## Chlorocebus sabaeus CERT1 – Ceramide transporter 1 [A0A0D9RSA6]

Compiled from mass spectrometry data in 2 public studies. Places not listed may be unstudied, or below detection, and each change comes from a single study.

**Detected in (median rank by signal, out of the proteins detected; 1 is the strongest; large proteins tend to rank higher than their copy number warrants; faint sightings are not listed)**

• Vero E6 cells (Chlorocebus sabaeus with Severe acute respiratory syndrome coronavirus 2) | no. 2600 of 6100 (1 study)
• Vero E6 cells | no. 2800 of 6100 (1 study)
• COS-7 cells | no. 5200 of 7900 (1 study)